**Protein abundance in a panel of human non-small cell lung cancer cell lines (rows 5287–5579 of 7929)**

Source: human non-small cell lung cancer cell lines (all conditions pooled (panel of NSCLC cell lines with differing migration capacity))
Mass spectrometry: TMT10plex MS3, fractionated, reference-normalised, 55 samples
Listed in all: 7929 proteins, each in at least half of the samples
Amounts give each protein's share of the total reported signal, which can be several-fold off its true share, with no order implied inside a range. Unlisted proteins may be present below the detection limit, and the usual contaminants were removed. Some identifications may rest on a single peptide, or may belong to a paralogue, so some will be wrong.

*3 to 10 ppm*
ABHD12 – Lysophosphatidylserine lipase ABHD12
ABL1 – Tyrosine-protein kinase ABL1
ACSS3 – Acyl-CoA synthetase short-chain family member 3, mitochondrial
ACTMAP – Actin maturation protease
AGMAT – Guanidino acid hydrolase, mitochondrial
ALAS1 – 5-aminolevulinate synthase, non-specific, mitochondrial
ALS2 – Alsin
AMACR – Alpha-methylacyl-CoA racemase
AMOT – Angiomotin
AMZ2 – Archaemetzincin-2
ANKRD40 – Ankyrin repeat domain-containing protein 40
ANKRD50 – Ankyrin repeat domain-containing protein 50
ANKRD52 – Serine/threonine-protein phosphatase 6 regulatory ankyrin repeat subunit C
APOBEC3F – DNA dC->dU-editing enzyme APOBEC-3F
ARFGEF3 – Brefeldin A-inhibited guanine nucleotide-exchange protein 3
ARHGAP26 – Rho GTPase-activating protein 26
ARSB – Arylsulfatase B
ASRGL1 – Isoaspartyl peptidase/L-asparaginase
ATP11B – Phospholipid-transporting ATPase IF
ATXN1L – Ataxin-1-like
ATXN7L3B – Ataxin-7-like protein 3B
AZGP1 – Zinc-alpha-2-glycoprotein
B4GALT5 – Beta-1,4-galactosyltransferase 5
BBX – HMG box transcription factor BBX
BCAS1 – Breast carcinoma-amplified sequence 1
BCL2L2 – Bcl-2-like protein 2
BLZF1 – Golgin-45
BORCS8 – BLOC-1-related complex subunit 8
BRMS1 – Breast cancer metastasis-suppressor 1
BTBD1 – BTB/POZ domain-containing protein 1
BUB1B – Mitotic checkpoint serine/threonine-protein kinase BUB1 beta
CA13 – Carbonic anhydrase 13
CACUL1 – CDK2-associated and cullin domain-containing protein 1
CARHSP1 – Calcium-regulated heat-stable protein 1
CCDC102A – Coiled-coil domain-containing protein 102A
CCDC174 – Coiled-coil domain-containing protein 174
CCDC180 – Coiled-coil domain-containing protein 180
CCDC90B – Coiled-coil domain-containing protein 90B, mitochondrial
CCDC97 – Coiled-coil domain-containing protein 97
CCN2 – CCN family member 2
CDC37L1 – Hsp90 co-chaperone Cdc37-like 1
CDC42BPG – Serine/threonine-protein kinase MRCK gamma
CDCA3 – Cell division cycle-associated protein 3
CDCA5 – Sororin
CDCA8 – Borealin
CDH2 – Cadherin-2
CENPK – Centromere protein K
CHD5 – Chromodomain-helicase-DNA-binding protein 5
CHD9 – Chromodomain-helicase-DNA-binding protein 9
CHEK2 – Serine/threonine-protein kinase Chk2
CIB1 – Calcium and integrin-binding protein 1
CLMN – Calmin
CLSPN – Claspin
COL1A1 – Collagen alpha-1(I) chain
COL4A2 – Collagen alpha-2(IV) chain
COL5A2 – Collagen alpha-2(V) chain
CPLX2 – Complexin-2
CRTC1 – CREB-regulated transcription coactivator 1
CRYAB – Alpha-crystallin B chain
CRYL1 – Lambda-crystallin homolog
CTIF – CBP80/20-dependent translation initiation factor
CUL7 – Cullin-7
CYB5R2 – NADH-cytochrome b5 reductase 2
CYP24A1 – 1,25-dihydroxyvitamin D(3) 24-hydroxylase, mitochondrial
DCAF6 – DDB1- and CUL4-associated factor 6
DEF6 – Differentially expressed in FDCP 6 homolog
DHX32 – Putative pre-mRNA-splicing factor ATP-dependent RNA helicase DHX32
DIAPH3 – Protein diaphanous homolog 3
DOCK11 – Dedicator of cytokinesis protein 11
DPP8 – Dipeptidyl peptidase 8
DROSHA – Ribonuclease 3
DTX2 – Probable E3 ubiquitin-protein ligase DTX2
DYNC2I2 – Cytoplasmic dynein 2 intermediate chain 2
EMC10 – ER membrane protein complex subunit 10
ENTR1 – Endosome-associated-trafficking regulator 1
EPC1 – Enhancer of polycomb homolog 1
ERCC2 – General transcription and DNA repair factor IIH helicase subunit XPD
ERGIC2 – Endoplasmic reticulum-Golgi intermediate compartment protein 2
ESRRA – Steroid hormone receptor ERR1
F13A1 – Coagulation factor XIII A chain
FAM210A – Protein FAM210A
FARS2 – Phenylalanine--tRNA ligase, mitochondrial
FBRS – Probable fibrosin-1
FBXL22 – F-box and leucine-rich protein 22
FGD6 – FYVE, RhoGEF and PH domain-containing protein 6
FKBPL – FK506-binding protein-like
FOSL1 – Fos-related antigen 1
FSAF1 – 40S small subunit processome assembly factor 1
FUT8 – Alpha-(1,6)-fucosyltransferase
GATM – Glycine amidinotransferase, mitochondrial
GCAT – 2-amino-3-ketobutyrate coenzyme A ligase, mitochondrial
GDF15 – Growth/differentiation factor 15
GGNBP2 – Gametogenetin-binding protein 2
GLT8D1 – Glycosyltransferase 8 domain-containing protein 1
GMEB1 – Glucocorticoid modulatory element-binding protein 1
GMNN – Geminin
GNB1L – Guanine nucleotide-binding protein subunit beta-like protein 1
GOLM2 – Protein GOLM2
GON4L – GON-4-like protein
GOSR1 – Golgi SNAP receptor complex member 1
GPAA1 – GPI-anchor transamidase component GPAA1
GSTCD – Glutathione S-transferase C-terminal domain-containing protein
GTF2A1 – Transcription initiation factor IIA subunit 1
GTF2H5 – General transcription factor IIH subunit 5
H1-10 – Histone H1.10
HAUS4 – HAUS augmin-like complex subunit 4
HAUS5 – HAUS augmin-like complex subunit 5
HAUS8 – HAUS augmin-like complex subunit 8
HDAC5 – Histone deacetylase 5
HEMK2 – Methyltransferase HEMK2
HIVEP2 – Transcription factor HIVEP2
HPSE – Heparanase
HSPB8 – Heat shock protein beta-8
ID1 – DNA-binding protein inhibitor ID-1
IDS – Iduronate 2-sulfatase
IDUA – Alpha-L-iduronidase
IGF1R – Insulin-like growth factor 1 receptor
IGFBP7 – Insulin-like growth factor-binding protein 7
IGSF8 – Immunoglobulin superfamily member 8
INO80E – INO80 complex subunit E
IQSEC1 – IQ motif and SEC7 domain-containing protein 1
IVL – Involucrin
JUND – Transcription factor JunD
KANSL3 – KAT8 regulatory NSL complex subunit 3
KCNAB2 – Voltage-gated potassium channel subunit beta-2
KCTD15 – BTB/POZ domain-containing protein KCTD15
KCTD5 – BTB/POZ domain-containing protein KCTD5
KIRREL1 – Kin of IRRE-like protein 1
KLHL11 – Kelch-like protein 11
KMT2B – Histone-lysine N-methyltransferase 2B
KMT2C – Histone-lysine N-methyltransferase 2C
LIN7A – Protein lin-7 homolog A
LIN9 – Protein lin-9 homolog
LPCAT2 – Lysophosphatidylcholine acyltransferase 2
LYSMD1 – LysM and putative peptidoglycan-binding domain-containing protein 1
MADD – MAP kinase-activating death domain protein
MAOA – Amine oxidase [flavin-containing] A
MED13 – Mediator of RNA polymerase II transcription subunit 13
MED22 – Mediator of RNA polymerase II transcription subunit 22
MED8 – Mediator of RNA polymerase II transcription subunit 8
METTL17 – Ribosome assembly protein METTL17, mitochondrial
MFAP1 – Microfibrillar-associated protein 1
MFF – Mitochondrial fission factor
MFN2 – Mitofusin-2
MGAT1 – Alpha-1,3-mannosyl-glycoprotein 2-beta-N-acetylglucosaminyltransferase
MGRN1 – E3 ubiquitin-protein ligase MGRN1
MICU2 – Calcium uptake protein 2, mitochondrial
MIEF1 – Mitochondrial dynamics protein MIEF1
MKRN1 – E3 ubiquitin-protein ligase makorin-1
MLX – Max-like protein X
MND1 – Meiotic nuclear division protein 1 homolog
MRPL28 – Large ribosomal subunit protein bL28m
MRPL49 – Large ribosomal subunit protein mL49
MT1F – Metallothionein-1F
MTFMT – Methionyl-tRNA formyltransferase, mitochondrial
MTG2 – Mitochondrial ribosome-associated GTPase 2
MTSS2 – Protein MTSS 2
MYO1G – Unconventional myosin-Ig
MYO5C – Unconventional myosin-Vc
NADK – NAD kinase
NBEAL1 – Neurobeachin-like protein 1
NCAPD3 – Condensin-2 complex subunit D3
NDC1 – Nucleoporin NDC1
NDUFA11 – NADH dehydrogenase [ubiquinone] 1 alpha subcomplex subunit 11
NDUFAF1 – Complex I intermediate-associated protein 30, mitochondrial
NDUFB1 – NADH dehydrogenase [ubiquinone] 1 beta subcomplex subunit 1
NEURL4 – Neuralized-like protein 4
NFATC2 – Nuclear factor of activated T-cells, cytoplasmic 2
NFATC3 – Nuclear factor of activated T-cells, cytoplasmic 3
NFKBIE – NF-kappa-B inhibitor epsilon
NFXL1 – NF-X1-type zinc finger protein NFXL1
NKIRAS1 – NF-kappa-B inhibitor-interacting Ras-like protein 1
NKTR – NK-tumor recognition protein
NMRK1 – Nicotinamide riboside kinase 1
NOL4L – Nucleolar protein 4-like
NOMO1 – BOS complex subunit NOMO1
NR0B1 – Nuclear receptor subfamily 0 group B member 1
NSL1 – Kinetochore-associated protein NSL1 homolog
NSMCE2 – E3 SUMO-protein ligase NSE2
NSMCE4A – Non-structural maintenance of chromosomes element 4 homolog A
NUFIP1 – FMR1-interacting protein NUFIP1
OAS1 – 2'-5'-oligoadenylate synthase 1
OPA3 – Optic atrophy 3 protein
OSTC – Oligosaccharyltransferase complex subunit OSTC
PAFAH2 – Platelet-activating factor acetylhydrolase 2, cytoplasmic
PAN2 – PAN2-PAN3 deadenylation complex catalytic subunit PAN2
PARVB – Beta-parvin
PCDH1 – Protocadherin-1
PCMTD1 – Protein-L-isoaspartate O-methyltransferase domain-containing protein 1
PDCD2 – Programmed cell death protein 2
PDLIM3 – PDZ and LIM domain protein 3
PDSS2 – All trans-polyprenyl-diphosphate synthase PDSS2
PGPEP1 – Pyroglutamyl-peptidase 1
PGRMC2 – Membrane-associated progesterone receptor component 2
PHF20L1 – PHD finger protein 20-like protein 1
PHRF1 – PHD and RING finger domain-containing protein 1
PIAS4 – E3 SUMO-protein ligase PIAS4
PIP4P1 – Type 1 phosphatidylinositol 4,5-bisphosphate 4-phosphatase
PIP5K1A – Phosphatidylinositol 4-phosphate 5-kinase type-1 alpha
PISD – Phosphatidylserine decarboxylase proenzyme, mitochondrial
PITPNC1 – Cytoplasmic phosphatidylinositol transfer protein 1
PLD1 – Phospholipase D1
PLEKHA3 – Pleckstrin homology domain-containing family A member 3
PMM1 – Phosphomannomutase 1
POLE4 – DNA polymerase epsilon subunit 4
PPIE – Peptidyl-prolyl cis-trans isomerase E
PPP1R37 – Protein phosphatase 1 regulatory subunit 37
PRNP – Major prion protein
PROCR – Endothelial protein C receptor
PRPF40B – Pre-mRNA-processing factor 40 homolog B
PTBP2 – Polypyrimidine tract-binding protein 2
PTTG1IP – Pituitary tumor-transforming gene 1 protein-interacting protein
PUS3 – tRNA pseudouridine(38/39) synthase
PUS7L – Pseudouridylate synthase PUS7L
QSOX2 – Sulfhydryl oxidase 2
RABL2A – Rab-like protein 2A
RAD18 – E3 ubiquitin-protein ligase RAD18
RAP1A – Ras-related protein Rap-1A
RAP1GAP2 – Rap1 GTPase-activating protein 2
RAPGEF1 – Rap guanine nucleotide exchange factor 1
RASSF7 – Ras association domain-containing protein 7
RBFA – Putative ribosome-binding factor A, mitochondrial
RC3H2 – Roquin-2
REPS2 – RalBP1-associated Eps domain-containing protein 2
RHOB – Rho-related GTP-binding protein RhoB
RNASEL – 2-5A-dependent ribonuclease
RNF10 – E3 ubiquitin-protein ligase RNF10
RNPC3 – RNA-binding region-containing protein 3
RRP36 – Ribosomal RNA processing protein 36 homolog
S100A2 – Protein S100-A2
SCO2 – Protein SCO2 homolog, mitochondrial
SETX – Probable helicase senataxin
SH3BP5L – SH3 domain-binding protein 5-like
SHB – SH2 domain-containing adapter protein B
SIVA1 – Apoptosis regulatory protein Siva
SLC5A6 – Sodium-dependent multivitamin transporter
SLC7A11 – Cystine/glutamate transporter
SMIM20 – Small integral membrane protein 20
SMPDL3B – Acid sphingomyelinase-like phosphodiesterase 3b
SNX30 – Sorting nexin-30
SORT1 – Sortilin
SPARC – SPARC
SPICE1 – Spindle and centriole-associated protein 1
STIM2 – Stromal interaction molecule 2
STX6 – Syntaxin-6
SUFU – Suppressor of fused homolog
SUPT20H – Transcription factor SPT20 homolog
SYK – Tyrosine-protein kinase SYK
SYNE2 – Nesprin-2
SYPL1 – Synaptophysin-like protein 1
TAF1L – Transcription initiation factor TFIID subunit 1-like
TAF5 – Transcription initiation factor TFIID subunit 5
TAF6L – TAF6-like RNA polymerase II p300/CBP-associated factor-associated factor 65 kDa subunit 6L
TAMM41 – Phosphatidate cytidylyltransferase, mitochondrial
TCEAL1 – Transcription elongation factor A protein-like 1
TCF3 – Transcription factor E2-alpha
TEAD3 – Transcriptional enhancer factor TEF-5
TFAP2C – Transcription factor AP-2 gamma
TLK1 – Serine/threonine-protein kinase tousled-like 1
TMX2 – Thioredoxin-related transmembrane protein 2
TOR1AIP2 – Torsin-1A-interacting protein 2
TOR4A – Torsin-4A
TPPP – Tubulin polymerization-promoting protein
TRAPPC6A – Trafficking protein particle complex subunit 6A
TRMT13 – tRNA:m(4)X modification enzyme TRM13 homolog
TTC39C – Tetratricopeptide repeat protein 39C
TUBB1 – Tubulin beta-1 chain
TXNRD3 – Thioredoxin reductase 3
UBE2B – Ubiquitin-conjugating enzyme E2 B
UBN2 – Ubinuclein-2
UBXN2B – UBX domain-containing protein 2B
UNC119 – Protein unc-119 homolog A
UPF3B – Regulator of nonsense transcripts 3B
USP1 – Ubiquitin carboxyl-terminal hydrolase 1
USP40 – Ubiquitin carboxyl-terminal hydrolase 40
VKORC1 – Vitamin K epoxide reductase complex subunit 1
VPS37C – Vacuolar protein sorting-associated protein 37C
VPS50 – Syndetin
VPS8 – Vacuolar protein sorting-associated protein 8 homolog
VRK3 – Serine/threonine-protein kinase VRK3
VWA1 – von Willebrand factor A domain-containing protein 1
WDR41 – WD repeat-containing protein 41
WDR46 – WD repeat-containing protein 46
WDR83 – WD repeat domain-containing protein 83
WNK2 – Serine/threonine-protein kinase WNK2
YES1 – Tyrosine-protein kinase Yes
ZBTB21 – Zinc finger and BTB domain-containing protein 21
ZBTB8OS – Protein archease
ZC3H6 – Zinc finger CCCH domain-containing protein 6
ZNF106 – Zinc finger protein 106
ZNF384 – Zinc finger protein 384
ZNF629 – Zinc finger protein 629
ZNF644 – Zinc finger protein 644